== Homo sapiens RAB40C, Ras-related protein Rab-40C ==

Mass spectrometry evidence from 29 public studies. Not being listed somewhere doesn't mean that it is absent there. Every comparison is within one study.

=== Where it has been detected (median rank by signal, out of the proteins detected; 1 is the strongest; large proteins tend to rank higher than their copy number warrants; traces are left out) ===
  LS180 cells [rank 3800 of 11000 (1 study)]
  HUVEC [rank 3100 of 6500 (1 study)]
  blastocyst [rank 3200 of 5800 (1 study)]
  MCF7 cells [rank 3800 of 8300 (2 studies, 1600 to 6000)]
  HCT116 cells [rank 4300 of 11000 (1 study)]
  1321N1 cells [rank 4400 of 11000 (1 study)]
  Huh7 cells [rank 4300 of 10000 (2 studies, 3700 to 4900)]
  HEK293 cells [rank 4700 of 11000 (1 study)]
  SK-MEL-28 cells [rank 5200 of 11000 (1 study)]
  Merkel cell carcinoma xenograft tumor (Homo sapiens with Mus musculus) [rank 5200 of 11000 (1 study)]
  prefrontal cortex [rank 4700 of 8500 (1 study)]
  PSN1 cells [rank 5100 of 8900 (1 study)]
  PANC-1 cells [rank 5100 of 8200 (2 studies, 4800 to 5400)]
  LNCaP cells [rank 5700 of 8800 (1 study)]
  iPSC-derived dopaminergic neurons [rank 5900 of 8800 (1 study)]

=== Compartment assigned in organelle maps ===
  plasma membrane [iNeurons]

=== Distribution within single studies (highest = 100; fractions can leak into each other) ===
  HCC1187 cells 100, SK-BR-3 cells 93, MCF7 cells 89, LCC2 cells 86, down to BT-549 cells 40
  HCC2157 cells 100, MDA-MB-453 cells 87, MDA-MB-468 cells 73, SUM185PE cells 67, down to BT-549 cells 55

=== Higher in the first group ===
  cortical organoids (IDMA medium) vs undifferentiated iPSCs [10-week cortical organoids differentiated from human induced pluripotent stem cells vs human induced pluripotent stem cells (UCLiOO017-A-1 line)]: quantified only in IDMA organoid (n=3)
  auxin-induced UPF1 depletion (24 h) vs DMSO [human HCT116 cells with auxin-inducible degron-tagged UPF1]: 1.8x (n=4)
  MLN4924 (2 µM, 6 h) vs DMSO [human HEK293T cells]: 2.1x (n=3)
  MLN4924 (2 µM, 24 h) vs DMSO [human HEK293T cells]: 3.2x (n=3)
  day 4 vs day 0 of neuronal differentiation [H9 human embryonic stem cells differentiating into induced neurons by NGN2 induction]: 1.5x (n=2)
  day 6 vs day 0 of neuronal differentiation [H9 human embryonic stem cells differentiating into induced neurons by NGN2 induction]: 1.7x (n=2)
  day 8 vs day 0 of neuronal differentiation [H9 human embryonic stem cells differentiating into induced neurons by NGN2 induction]: 1.4x (n=2)
  day 10 vs day 0 of neuronal differentiation [H9 human embryonic stem cells differentiating into induced neurons by NGN2 induction]: 1.6x (n=2)
  day 12 vs day 0 of neuronal differentiation [H9 human embryonic stem cells differentiating into induced neurons by NGN2 induction]: 2.2x (n=2)
  day 7 of neuronal induction vs undifferentiated iPSCs [human iPSC-derived cells carrying doxycycline-inducible NGN2, cultured feeder-free]: 2x (n=3)
  day 14 of neuronal induction vs undifferentiated iPSCs [human iPSC-derived cells carrying doxycycline-inducible NGN2, cultured feeder-free]: 2.2x (n=3)
  day 17 of differentiation vs day 0 [human induced pluripotent stem cells differentiated into keratinocytes in culture]: 1.7x (n=5)
  day 14 of neuronal differentiation vs undifferentiated iPSCs [human KOLF2.1J iPSCs differentiated into neurons in culture]: 1.5x (n=5)
  day 21 of neuronal differentiation vs undifferentiated iPSCs [human KOLF2.1J iPSCs differentiated into neurons in culture]: 1.5x (n=5)
  10 nM R1881 vs ethanol vehicle [human LNCaP cells grown in charcoal-stripped serum medium]: 2.7x (n=3)
  BCL2 inhibitor (72 h) vs DMSO [human high-grade serous ovarian cancer cells]: 3.5x (n=3)
  reconditioning with whole blood vs decellularized [tissue-engineered human veins]: 1.5x (n=15)

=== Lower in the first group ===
  compound T (48 h) vs DMSO [human LNCaP cells]: 1.6x (n=3)
  RMC-7977 (168 h) vs DMSO [human PANC-1 pancreatic cancer cells]: 1.6x (n=3)

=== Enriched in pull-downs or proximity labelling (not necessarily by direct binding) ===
  3xFLAG-AMBRA1 pull-down vs 3xFLAG alone, both with pevonedistat [anti-FLAG pull-downs from human BT-12 atypical teratoid rhabdoid tumor cells]: quantified only in BT12 AMBRA1 inhibitor (n=5)
  3xFLAG-AMBRA1 pull-down vs 3xFLAG alone, both with pevonedistat [anti-FLAG pull-downs from human BT-16 atypical teratoid rhabdoid tumor cells]: quantified only in BT16 AMBRA1 inhibitor (n=5)
  3xFLAG-AMBRA1 pull-down vs 3xFLAG alone, both with pevonedistat [anti-FLAG pull-downs from human CHLA-266 atypical teratoid rhabdoid tumor cells]: quantified only in CHLA266 AMBRA1 inhibitor (n=5)
  FLAG-STREP-Elongin-C/MYC-Elongin-B pull-down vs FLAG-STREP empty vector pull-down [anti-FLAG/STREP affinity purifications from human HEK293T cells]: quantified only in Elongin-C bait (n=3)

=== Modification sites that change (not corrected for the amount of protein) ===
  S242 phosphorylation (Q96S21): 10% serum (10 min) vs untreated [human BT-474 cells]: 1.5x lower (n=4)
  S242 phosphorylation (Q96S21): 10% serum (10 min) vs untreated [human HaCaT cells]: 2.1x higher (n=4)
  S242 phosphorylation (Q96S21): 10% serum (10 min) vs untreated [human ML-1 cells]: 1.8x higher (n=4)
  S252 phosphorylation (Q96S21): 10% serum (10 min) vs untreated [human cardiac myocytes (HCM) in culture]: 4.9x lower (n=4)